## Homo sapiens SMARCA1, SWI/SNF-related matrix-associated actin-dependent regulator of chromatin subfamily A member 1 (entries 1 to 267 of 534)

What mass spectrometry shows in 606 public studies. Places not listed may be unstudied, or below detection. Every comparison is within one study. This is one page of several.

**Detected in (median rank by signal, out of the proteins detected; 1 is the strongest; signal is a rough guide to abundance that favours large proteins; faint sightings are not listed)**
fibroblasts (Homo sapiens with Human betaherpesvirus 5); no. 180 of 6900 (1 study)
renal proximal tubular epithelial cells (Homo sapiens with BK polyomavirus); no. 410 of 7500 (1 study)
renal proximal tubular epithelial cells; no. 420 of 7500 (1 study)
fibroblasts (Homo sapiens with Murine respirovirus); no. 440 of 7300 (1 study)
HFFF-TERT fibroblasts (Homo sapiens with human cytomegalovirus); no. 420 of 5800 (1 study)
pluripotent stem cells; no. 420 of 5600 (1 study)
induced neurons; no. 530 of 7600 (3 studies, 86 to 2300)
MAST109 cells; no. 590 of 8700 (1 study)
Mast97 cells; no. 600 of 8700 (1 study)
HaCaT cells (Homo sapiens with Human alphaherpesvirus 1); no. 500 of 5800 (1 study)
KCNR cells; no. 630 of 8700 (1 study)
Huh7 cells (Homo sapiens with MERS coronavirus); no. 580 of 6900 (1 study)
stem cell-derived cerebral organoids; no. 530 of 5600 (1 study)
Huh7 cells (Homo sapiens with SARS coronavirus); no. 580 of 6500 (1 study)
iPSC-derived cardioids; no. 540 of 4600 (1 study)
hESC-derived organoids; no. 690 of 7200 (1 study)
embryoid bodies; no. 700 of 7200 (1 study)
CHME3 cells; no. 510 of 3800 (1 study)
brain organoids (Homo sapiens with Oropouche virus); no. 640 of 5200 (1 study)
HFFF-TERT fibroblasts (Homo sapiens with Vaccinia virus); no. 740 of 6900 (2 studies, 530 to 960)
HFFF-TERT fibroblasts; no. 750 of 6900 (2 studies, 540 to 960)
urothelial cells; no. 780 of 7500 (1 study)
iPSC-derived neural cells; no. 830 of 8300 (1 study)
urothelial cells (Homo sapiens with BK polyomavirus); no. 800 of 7500 (1 study)
A549-hACE2 cells (Homo sapiens with Severe acute respiratory syndrome coronavirus 2); no. 800 of 6700 (1 study)
A549-hACE2 cells; no. 810 of 6700 (1 study)
cultured cancer cells; no. 910 of 8300 (1 study)
kidney tubular epithelial cells; no. 970 of 9200 (1 study)
BT-549 cells; no. 800 of 5900 (4 studies, 260 to 2300)
BxPC-3 cells; no. 620 of 3400 (2 studies)
TIG-3 cells; no. 900 of 6700 (1 study)
fibroblasts; no. 960 of 7000 (4 studies, 300 to 3100)
A549 cells (Homo sapiens with Influenza A virus); no. 960 of 7100 (4 studies, 660 to 1900)
A549 cells (Homo sapiens with Human adenovirus C serotype 5); no. 880 of 5600 (1 study)
HFFF-TERT fibroblasts (Homo sapiens with Human betaherpesvirus 5); no. 1100 of 7000 (2 studies, 480 to 1600)
A549 cells (Homo sapiens with Influenza B virus); no. 930 of 5300 (1 study)
iPSC-derived neuronal cells; no. 1100 of 7600 (1 study)
LM2 cells; no. 1100 of 7400 (1 study)
iPSC-derived myoblasts; no. 1000 of 5700 (1 study)
TT cells; no. 1300 of 8100 (1 study)
PSN1 cells; no. 1300 of 8900 (1 study)
NCI-H660 cells; no. 1400 of 9500 (1 study)
N/TERT-1 keratinocytes; no. 1200 of 6900 (1 study)
THP-1 macrophages (Homo sapiens with Vaccinia virus); no. 1200 of 7200 (1 study)
Hep3B2.1-7 cells; no. 1200 of 6600 (1 study)
RH36 cells; no. 940 of 4300 (1 study)
H4 cells; no. 1000 of 5100 (1 study)
iPS cells; no. 840 of 3400 (5 studies, 690 to 2200)
ERα-CALUX cells; no. 1000 of 4700 (1 study)
NIH:OVCAR-3 cells; no. 1100 of 4900 (1 study)
proximal tubular epithelial cells; no. 1200 of 6400 (1 study)
SW1463 cells; no. 1400 of 8600 (1 study)
craniopharyngioma; no. 930 of 3600 (1 study)
Flp-In 293 cells; no. 1400 of 7700 (1 study)
D283 Med cells; no. 1500 of 9600 (1 study)
HLE-B3 cells; no. 1100 of 4600 (1 study)
MDA-MB-231-LM2 cells; no. 1200 of 5600 (1 study)
iPSC-derived astrocytes (Homo sapiens with JC polyomavirus); no. 1400 of 7600 (1 study)
valve interstitial cells; no. 1400 of 7600 (1 study)
embryonic stem cells; no. 1400 of 7100 (6 studies, 120 to 3200)
BJ-5ta cells; no. 1300 of 6400 (1 study)
DAOY cells; no. 1400 of 7000 (1 study)
induced pluripotent stem cells; no. 1400 of 7700 (15 studies, middle half 920 to 1900)
Ewing sarcoma xenograft tumors (Homo sapiens with Mus musculus); no. 1200 of 5600 (1 study)
A2780 cells; no. 1400 of 7300 (3 studies, 1100 to 1700)
GAMG cells; no. 1400 of 7000 (2 studies, 1300 to 1500)
mammary xenograft tumor (Homo sapiens with Mus musculus); no. 1500 of 8100 (1 study)
Flp-In T-REx 293 cells; no. 1500 of 8300 (1 study)
HSMM-C3 cells; no. 1100 of 4100 (1 study)
T47D cells; no. 1300 of 5700 (4 studies, 440 to 2300)
1BR3-hTERT cells; no. 1500 of 7400 (1 study)
foreskin fibroblasts; no. 1500 of 7200 (1 study)
MEL202 R625G-DEG cells; no. 1600 of 7900 (1 study)
SH-SY5Y cells; no. 1500 of 7500 (13 studies, middle half 910 to 1700)
kidney organoids; no. 1100 of 3800 (2 studies, 940 to 1200)
MIA PaCa-2 cells; no. 1400 of 6100 (9 studies, middle half 780 to 2000)
iPSC-derived podocytes; no. 1000 of 3400 (1 study)
HEK293 Flp-In cells; no. 1600 of 8400 (1 study)
fibroblasts (Homo sapiens with human cytomegalovirus); no. 1500 of 6600 (1 study)
lentoid bodies; no. 1700 of 8700 (1 study)
HAP1 cells; no. 1500 of 7000 (12 studies, middle half 1000 to 1900)
Hs 578T cells; no. 1400 of 5600 (2 studies, 510 to 2300)
HFFF2 cells; no. 1500 of 6700 (1 study)
OVCAR-3 cells; no. 1800 of 8700 (2 studies, 1200 to 2400)
KYSE-270 cells; no. 1700 of 8300 (1 study)
SNU-423 cells; no. 1600 of 6600 (1 study)
K029A cells; no. 1600 of 6600 (1 study)
Huh7 cells; no. 1700 of 7200 (11 studies, middle half 1100 to 2000)
MO3.13 cells; no. 840 of 1800 (4 studies, 460 to 1500)
T24 cells; no. 1500 of 5700 (3 studies, 560 to 3200)
A549 cells; no. 1600 of 6500 (23 studies, middle half 1100 to 2400)
COR-L24 cells; no. 1800 of 8500 (1 study)
HepG2 cells; no. 1600 of 6400 (18 studies, middle half 1100 to 2000)
KBM-7 cells; no. 1700 of 7500 (1 study)
U251 cells; no. 1700 of 6600 (2 studies, 880 to 2400)
iPSC-derived cardiac cells; no. 1700 of 6800 (1 study)
neural progenitor cells; no. 1700 of 7300 (3 studies, 1400 to 2100)
pancreatic cancer cells; no. 1600 of 6300 (3 studies, 910 to 3700)
A673 cells; no. 1600 of 5900 (2 studies, 1200 to 2000)
Huh1 cells; no. 1600 of 5900 (2 studies, 750 to 2400)
granulosa cells; no. 1500 of 5200 (2 studies, 1200 to 1800)
ovarian clear cell carcinoma cells; no. 1700 of 6100 (1 study)
H1299 cells; no. 1800 of 7300 (3 studies, 730 to 4300)
medulloblastoma tumor; no. 2000 of 8300 (1 study)
293T cells (Homo sapiens with Severe acute respiratory syndrome coronavirus 2); no. 1900 of 7600 (1 study)
293T cells; no. 1900 of 7600 (1 study)
placenta barrier model; no. 1800 of 7000 (1 study)
Ewing sarcoma cells; no. 1900 of 7300 (1 study)
midbrain organoids; no. 1700 of 6300 (1 study)
hTERT RPE-1 cells; no. 1900 of 7100 (3 studies, 1800 to 2900)
U2OS cells; no. 1800 of 6500 (14 studies, middle half 1500 to 2600)
RD cells; no. 2000 of 7700 (2 studies, 1100 to 2800)
mesangial cells; no. 1900 of 6800 (1 study)
OV231 cells; no. 1900 of 7200 (1 study)
cultured adipocytes; no. 1700 of 6000 (1 study)
MDA-MB-435 cells; no. 1000 of 2000 (1 study)
OVCAR-8 cells; no. 1800 of 6300 (2 studies, 1200 to 2500)
ARPE-19 cells; no. 1900 of 6600 (2 studies, 1700 to 2000)
HepAD38 cells; no. 1500 of 4400 (1 study)
MDA-MB-231 cells; no. 1800 of 5900 (17 studies, middle half 1300 to 2400)
PC-3 cells; no. 1900 of 6400 (7 studies, 960 to 3000)
HEK293T cells; no. 1900 of 6200 (29 studies, middle half 1100 to 2800)
Panc-1 cells; no. 1900 of 6600 (5 studies, 910 to 2700)
iPSC-derived astrocytes; no. 2000 of 6800 (4 studies, 1600 to 2700)
NB1 cells; no. 2200 of 8300 (2 studies, 1000 to 3400)
BT40 cells; no. 1600 of 4600 (1 study)
EA.hy926 cells; no. 2200 of 7900 (2 studies, 1800 to 2500)
lymphoma cell lines; no. 2300 of 9100 (1 study)
HT-29 cells; no. 2100 of 7500 (5 studies, 1500 to 3000)
SK-N-BE(2) cells (Homo sapiens with Human alphaherpesvirus 3); no. 1900 of 5600 (1 study)
LPS141 cells; no. 2100 of 6600 (1 study)
cancer-associated fibroblasts; no. 2100 of 6700 (2 studies, 1200 to 2900)
cerebral organoids; no. 2100 of 6800 (5 studies, 1500 to 2600)
Huh7 cells (Homo sapiens with Severe acute respiratory syndrome coronavirus 2); no. 2000 of 5900 (2 studies, 1000 to 2900)
SUIT-2.028 cells; no. 1100 of 1700 (1 study)
CHLA-266 cells; no. 1400 of 2700 (1 study)
cancer cell lines; no. 2200 of 6900 (2 studies, 1400 to 3000)
HPAC cells; no. 2100 of 6100 (1 study)
cardiac microtissue; no. 1500 of 3300 (1 study)
bladder cancer cell lines; no. 1800 of 4900 (1 study)
SW480 cells; no. 2200 of 6900 (7 studies, 740 to 4700)
prostate cancer organoids; no. 2200 of 7100 (1 study)
A549 cells (Homo sapiens with Severe acute respiratory syndrome coronavirus 2); no. 1800 of 4500 (3 studies, 1700 to 2400)
CaOV3 cells; no. 1900 of 5000 (1 study)
VCaP cells; no. 2300 of 7100 (1 study)
luminal progenitor cells; no. 2100 of 5800 (1 study)
coronary artery smooth muscle cells; no. 1700 of 4000 (1 study)
AC16 cells; no. 2200 of 6500 (2 studies, 1700 to 2700)
SK-N-SH cells (Homo sapiens with Severe acute respiratory syndrome coronavirus 2); no. 1900 of 4600 (1 study)
Caco-2 cells (Homo sapiens with Severe acute respiratory syndrome coronavirus 2); no. 2000 of 5200 (3 studies, 1500 to 2000)
iPSC-derived cardiomyocyte differentiation culture; no. 1800 of 4400 (1 study)
T-REx-293 cells; no. 2600 of 8900 (1 study)
NBL-S cells; no. 1700 of 3900 (1 study)
retinal pigment epithelium; no. 2400 of 7100 (1 study)
Caco-2 cells; no. 2400 of 7100 (2 studies, 2000 to 2700)
medulloblastoma; no. 2500 of 7700 (2 studies, 1900 to 3100)
cardiac organoids; no. 2100 of 5200 (2 studies, 1700 to 2500)
Ishikawa cells; no. 2400 of 6800 (1 study)
451Lu cells; no. 1800 of 4000 (1 study)
thoracic aorta; no. 2400 of 6800 (1 study)
iPSC-derived neurons; no. 2400 of 6900 (5 studies, 1600 to 3600)
ventricular zone; no. 1500 of 2600 (1 study)
Capan-2 cells; no. 2100 of 4900 (1 study)
neuroblastoma cells; no. 1800 of 3800 (1 study)
neurons; no. 2200 of 5800 (1 study)
PNT1A cells; no. 2100 of 5300 (1 study)
iPSC-derived cardiomyocytes; no. 2300 of 6000 (5 studies, 870 to 2900)
BT-474 cells; no. 2200 of 5200 (2 studies, 540 to 3800)
H441 cells; no. 2600 of 7600 (3 studies, 1800 to 2700)
diffuse intrinsic pontine glioma cells; no. 1700 of 3300 (1 study)
SU.86.86 cells; no. 2700 of 7900 (1 study)
UM-UC-3 cells; no. 2000 of 4100 (2 studies, 1900 to 2000)
testis; no. 2300 of 5700 (1 study)
aortic smooth muscle cells; no. 2200 of 5300 (1 study)
HUVEC-CS cells; no. 2400 of 5900 (1 study)
HD-MB03 cells; no. 2000 of 4300 (2 studies, 1600 to 2500)
tumor pericytes; no. 2300 of 5600 (1 study)
osteoblasts; no. 2600 of 7100 (1 study)
pancreatic neuroendocrine neoplasm; no. 2600 of 7000 (1 study)
OCI cells; no. 1700 of 2900 (1 study)
bone marrow mesenchymal stem cells; no. 2600 of 7100 (1 study)
OVSAHO cells; no. 2200 of 5000 (1 study)
U-87 MG cells; no. 2300 of 5200 (4 studies, 1300 to 3000)
bone marrow stromal stem cells; no. 1900 of 3700 (1 study)
HCT116 cells; no. 2600 of 6500 (20 studies, middle half 2100 to 3600)
double-positive cells; no. 2400 of 5800 (1 study)
heart; no. 1700 of 2800 (1 study)
glioma stem cells; no. 2700 of 7000 (3 studies, 2000 to 4300)
teratoma; no. 1900 of 3400 (1 study)
cortical plate; no. 1600 of 2600 (1 study)
endothelial colony forming cells; no. 2900 of 8300 (1 study)
dermal microvascular endothelial cells; no. 2600 of 6700 (2 studies, 1500 to 3800)
astrocytes (Homo sapiens with Human immunodeficiency virus 1 with Severe acute respiratory syndrome coronavirus 2); no. 2400 of 5600 (1 study)
NCI-H1568 cells; no. 2700 of 7200 (1 study)
stem cell-derived islets; no. 2200 of 4700 (1 study)
HT-1080 cells; no. 2900 of 8200 (3 studies, 1700 to 3000)
osteosarcoma cells; no. 2700 of 7100 (1 study)
IGROV1 cells; no. 2300 of 5200 (1 study)
AGS cells; no. 2600 of 6500 (2 studies, 2100 to 3100)
HaCaT cells; no. 3000 of 8400 (3 studies, 530 to 3500)
glioblastoma stem cells; no. 1800 of 2900 (2 studies, 1500 to 2000)
Huh-7 Lunet cells; no. 1700 of 2700 (1 study)
HCCLM3 cells; no. 2500 of 5800 (1 study)
AC16 cells (Homo sapiens with Severe acute respiratory syndrome coronavirus 2); no. 2200 of 4400 (1 study)
KGN cells; no. 2200 of 4600 (2 studies, 1200 to 3200)
VL-17A cells; no. 2600 of 6100 (1 study)
PC-3 and PC-3M cells; no. 1700 of 2600 (1 study)
hepatic stellate cells; no. 2700 of 6400 (1 study)
MelJuSo cells; no. 2700 of 6700 (1 study)
endometrium; no. 2100 of 4000 (1 study)
neural stem cells; no. 3100 of 8400 (2 studies, 2400 to 3800)
A431 cells; no. 3000 of 8000 (2 studies, 2800 to 3200)
HEK293 cells; no. 2900 of 7100 (28 studies, middle half 1900 to 3700)
SW480 and SW620 cells; no. 2100 of 3700 (1 study)
HFFF2 cells (Homo sapiens with Human betaherpesvirus 5); no. 2800 of 6800 (1 study)
lung; no. 3400 of 9800 (2 studies, 1900 to 4900)
brain microvascular endothelial cells; no. 2400 of 4900 (3 studies, 1000 to 4100)
BE(2)-C cells; no. 3000 of 7400 (1 study)
MRC-5 cells; no. 2100 of 3500 (1 study)
ChiPS4 cells; no. 2200 of 3900 (1 study)
cortical organoids; no. 2400 of 4900 (3 studies, 1100 to 2700)
iPSC-derived endothelial cells; no. 2900 of 6700 (1 study)
pheochromocytoma cells; no. 2100 of 3600 (1 study)
Calu-3 cells (Homo sapiens with Severe acute respiratory syndrome coronavirus 2); no. 3000 of 7400 (3 studies, 2300 to 5000)
skin tumor; no. 2800 of 6500 (1 study)
A375 cells; no. 2800 of 6100 (11 studies, middle half 2400 to 3700)
Expi293F cells; no. 2100 of 3400 (1 study)
skin; no. 2000 of 3400 (1 study)
astrocytes (Homo sapiens with Severe acute respiratory syndrome coronavirus 2); no. 2700 of 5600 (1 study)
K562 cells; no. 3200 of 8100 (3 studies, 2900 to 4400)
iPSC-derived midbrain progenitor cells; no. 2900 of 6700 (1 study)
patient-derived glioblastoma cells; no. 2300 of 4100 (1 study)
SK-MEL-28 cells; no. 3800 of 11000 (1 study)
BLM cells; no. 3200 of 7700 (1 study)
Jurkat cells; no. 3200 of 7500 (4 studies, 1600 to 5000)
liver spheroids; no. 2800 of 5900 (1 study)
SK-OV-3 cells; no. 2600 of 4900 (2 studies, 2500 to 2700)
ovarian tumor; no. 3300 of 8100 (2 studies, 3000 to 3700)
cholangiocytes; no. 3200 of 7500 (1 study)
breast; no. 2900 of 5900 (1 study)
143B cells; no. 2500 of 4500 (1 study)
frontal lobe; no. 2000 of 3000 (1 study)
JHOC-5 cells; no. 3100 of 6900 (2 studies, 2800 to 3400)
glioblastoma cells; no. 3100 of 6800 (4 studies, 1800 to 4800)
SK-HEP-1 cells; no. 2300 of 3600 (1 study)
pericytes; no. 3000 of 6500 (1 study)
MFM223 and MDA-MB-231 cells; no. 3200 of 6900 (1 study)
OV81.2 cells; no. 3200 of 7200 (1 study)
HMC3 cells; no. 3400 of 8100 (2 studies, 2900 to 4000)
WPMY-1 cells; no. 2100 of 3100 (1 study)
astrocytes; no. 2400 of 4000 (3 studies, 990 to 2500)
iPSC-derived cortical neurons; no. 2800 of 5500 (2 studies, 2500 to 3100)
HFF-1 cells; no. 2600 of 4700 (4 studies, 2000 to 2900)
NCI-H838 cells; no. 2100 of 3100 (1 study)
trophectoderm stem cells; no. 2100 of 3000 (1 study)
stem cell-derived cardiomyocyte aggregates; no. 2400 of 4000 (1 study)
Caki-1 cells; no. 2200 of 3400 (1 study)
SK-N-BE(2) cells; no. 3100 of 6600 (2 studies, 1600 to 4700)
RERF-LC-KJ cells; no. 2200 of 3300 (1 study)
LGG275 astrocytoma cells; no. 2800 of 5300 (1 study)
pancreatic islets; no. 3300 of 6900 (1 study)
melanoma cells; no. 3400 of 7400 (1 study)
telencephalic organoids; no. 3000 of 5900 (1 study)
A-498 cells; no. 3400 of 7400 (1 study)
mesenchymal stem cells; no. 3400 of 7200 (2 studies, 3300 to 3400)
anterior lens capsule; no. 3000 of 5500 (1 study)
metastatic pancreatic ductal adenocarcinoma tumor; no. 3300 of 7000 (1 study)